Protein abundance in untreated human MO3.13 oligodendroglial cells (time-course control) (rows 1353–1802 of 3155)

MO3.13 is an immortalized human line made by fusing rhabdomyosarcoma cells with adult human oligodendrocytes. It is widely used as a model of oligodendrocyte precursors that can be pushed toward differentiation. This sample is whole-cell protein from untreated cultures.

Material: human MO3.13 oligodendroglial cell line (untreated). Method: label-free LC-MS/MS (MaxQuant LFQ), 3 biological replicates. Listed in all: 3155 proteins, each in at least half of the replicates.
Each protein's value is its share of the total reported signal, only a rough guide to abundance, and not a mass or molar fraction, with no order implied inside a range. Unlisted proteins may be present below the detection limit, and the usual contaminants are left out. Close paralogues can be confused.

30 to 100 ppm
• AAAS
• AAR2
• ABCF3
• ABHD14B
• ACAD9
• ACBD3
• ACOT1/ACOT2
• ADK
• ADPGK
• ADRM1
• AFDN
• AGO2
• AHCTF1
• AIP
• ALDH2
• ALG1
• ALYREF
• ANAPC1
• ANKFY1
• ANP32B
• APEH
• APIP
• ARF5
• ARFGAP1
• ARFGAP3
• ARHGAP18
• ARHGEF1
• ARL1
• ARMC6
• ARPC5L
• ATL3
• ATP1B1
• ATP5MF
• ATP5MK
• ATP5PB
• ATP6V1C1
• ATP6V1H
• AUP1
• BAX
• BCAR1
• BLVRB
• BTF3
• CAMK2D
• CCAR1
• CCNB1
• CD44
• CD59
• CDC123
• CDC20
• CDC42
• CDK2/CDK3
• CDK5
• CELF1
• CENPV
• CEP170
• CFAP20
• CHID1
• CISD1
• CKAP2
• CLINT1
• CLNS1A
• CLPP
• CLPTM1L
• CLPX
• CNPY2
• COASY
• COL19A1
• COL3A1
• COL4A2
• COMMD3
• COPZ1
• CPOX
• CPSF2
• CPSF3
• CPSF7
• CRK
• CSNK1A1
• CSRP2
• CSTB
• CSTF2
• CTAG1A
• CTBP2
• CTTN
• CXorf49
• CYB5R1
• CYCS
• CZIB
• DAD1
• DBI
• DCAF13
• DCPS
• DCTN4
• DCXR
• DDX24
• DDX49
• DDX51
• DDX54
• DFFA
• DHCR24
• DHPS
• DHX38
• DIABLO
• DIS3
• DNAJA2
• DNAJA3
• DNAJB11
• DNAJB3
• DNAJC11
• DNAJC9
• DNMT3A
• DOCK7
• DPM1
• DPY19L1
• DPYSL4
• DRG2
• DST
• DYNLT1
• EBF3
• EDC3
• EEF1E1
• EHMT2
• EIF2B5
• EIF3J
• ELP2
• ELP3
• EMC7
• ENG
• ENO3
• ENOPH1
• EPS8
• EXOSC2
• EXOSC5
• EXOSC8
• EXOSC9
• FAF1
• FAM120A
• FAM162A
• FAM98A
• FAM98B
• FANCI
• FBXL18
• FKBP5
• FKBP8
• FKBP9
• FLNB
• FLOT2
• FN1
• FNDC3A
• FNTA
• FTO
• FTSJ3
• GAA
• GALNT7
• GAMT
• GATAD2A
• GCLM
• GCSH
• GDAP2
• GEMIN5
• GET3
• GFUS
• GGCT
• GGH
• GIPC1
• GLOD4
• GMPPA
• GMPR2
• GNB1
• GORASP2
• GTF2F2
• GTF3C4
• H2BC1
• HBS1L
• HDAC1
• HDHD5
• HEXA
• HGS
• HIBCH
• HIKESHI
• HNRNPLL
• HSDL2
• IDI1
• IGF2
• INF2
• INTS1
• IRGQ
• ISG15
• ITGA1
• ITGA6
• ITPA
• KIF11
• KIF2A
• KIF4A
• LACTB2
• LAMP2
• LASP1
• LLGL1
• LPP
• LSS
• LYPLA2
• MAD1L1
• MAD2L1
• MAGEA9
• MBNL1/MBNL2
• MCCC2
• MCU
• ME1
• MEMO1
• METAP1
• MGAT2
• MKLN1
• MLEC
• MOB1A/MOB1B
• MON2
• MORF4L1
• MPDU1
• MPG
• MPRIP
• MRE11
• MRPL11
• MRPL12
• MRPL13
• MRPL15
• MRPL19
• MRPL24
• MRPL3
• MRPL38
• MRPL44
• MRPL45
• MRPS2
• MRPS23
• MRPS25
• MRPS31
• MRPS34
• MRPS35
• MRPS9
• MTCH1
• MTR
• MYOF
• NAA10
• NAA25
• NAE1
• NAGK
• NAXE
• NCALD
• NCAM1
• NCDN
• NCKAP1
• NDC80
• NDUFB10
• NELFCD
• NEMF
• NHLRC2
• NIF3L1
• NLE1
• NMD3
• NNMT
• NNT
• NOB1
• NOC3L
• NOSIP
• NRBP1
• NSA2
• NSDHL
• NTMT1
• NUFIP2
• NUP107
• NUP153
• NUP210
• NUP214
• NUP50
• NUP54
• NUP62
• NUP88
• NXF1
• OBSL1
• OGFOD1
• OPA1
• ORC5
• OSGEP
• P3H2
• PACSIN2
• PAIP1
• PBDC1
• PCBD1
• PDCL3
• PDIA5
• PDXK
• PELO
• PFDN5
• PGM2
• PICALM
• PIR
• PLD3
• PLPBP
• PMVK
• PNPO
• POLA2
• POLD2
• POLR1A
• POLR1B
• POLR2G
• PPAN
• PPIH
• PPIL1
• PPIL4
• PPM1F
• PPP1R12A
• PPP3R1
• PPP4R3A
• PPT2
• PRIM1
• PRIM2
• PRKAA1
• PRKD1
• PRKG1
• PRMT3
• PRXL2A
• PSMB7
• PSMG1
• PSPH
• PTBP2
• PTBP3
• PTDSS1
• PTK2
• PTP4A2
• PTPN12
• PUM1
• PUM3
• PURA
• PUS7
• PWP1
• PWP2
• QRICH1
• RAB10
• RAB18
• RAB21
• RAB3GAP1
• RAB3GAP2
• RAB8A/RAB8B
• RANBP1
• RANBP3
• RB1
• RBFOX1
• RBM12B
• RBM15
• RBM17
• RBM26
• RBM28
• RBM3
• RBM8A
• RER1
• RFC1
• RFC2
• RFC3
• RIDA
• RMDN1
• RNF2
• RPAP3
• RPE
• RPF2
• RPL38
• RRP1
• RRP8
• RSU1
• RUFY1
• SAAL1
• SARS2
• SART1
• SCO1
• SCRIB
• SEC23IP
• SEC24A
• SELENBP1
• SENP3
• SEPHS1
• SEPTIN10
• SEPTIN8
• SERPINB6
• SFXN3
• SKP2
• SLC1A5
• SLC25A22/SLC25A18
• SMARCA1
• SNRNP70
• SNTB1
• SPCS1
• SPCS3
• SRPRA
• STAG2
• STUB1
• SUMF2
• SUN1
• SUPT16H
• SYMPK
• TATDN1
• TBCB
• TBCD
• TBL2
• TELO2
• TFG
• THADA
• THOC1
• THUMPD1
• THY1
• TIAL1
• TM9SF2
• TM9SF4
• TMCO1
• TMEM205
• TMEM30A
• TNPO3
• TNS3
• TOE1
• TOMM22
• TP53
• TPM4
• TRIM25
• TRIP6
• TRMT1
• TRRAP
• TSR1
• TWF1
• UBA3
• UBE2A
• UBE2E1/UBE2E2/UBE2E3
• UBE2G1
• UBE4B
• UCK2
• UFL1
• USP11
• USP15
• USP47
• USP9X/USP9Y
• UTP14A
• UTP15
• UTP18
• VPS11
• VPS16
• VPS36
• WDR46
• WDR5
• WDR74
• WLS
• YME1L1
• YTHDF2
• YWHAH
• ZC3H15
• ZNF512
• ZW10